**SM 18:1;O2/16:1;O**

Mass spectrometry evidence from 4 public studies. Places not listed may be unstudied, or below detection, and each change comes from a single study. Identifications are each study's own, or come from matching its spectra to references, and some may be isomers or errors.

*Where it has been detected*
• blood plasma (Homo sapiens)	1 study
• melanoma xenograft tumor (Homo sapiens with Mus musculus)	1 study
• U2OS cells (Homo sapiens)	1 study
• blood plasma (Mus musculus)	1 study
• blood plasma (Rattus norvegicus)	1 study

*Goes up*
• long-chain triglyceride ketogenic diet vs control diet — plasma of mice bearing A375 human melanoma xenografts — 3.3× (n=11)
• LCT-MCT ketogenic diet vs control diet — plasma of mice bearing A375 human melanoma xenografts — 2.9× (n=10)
• long-chain triglyceride ketogenic diet vs control diet — plasma of mice bearing WM3000 human melanoma xenografts — 3.4× (n=12)
• LCT-MCT ketogenic diet vs control diet — plasma of mice bearing WM3000 human melanoma xenografts — 3.1× (n=12); this study has 4 more such comparisons
• long-chain triglyceride ketogenic diet vs control diet — WM47 human melanoma xenograft tumors in mice — 1.7× (n=7)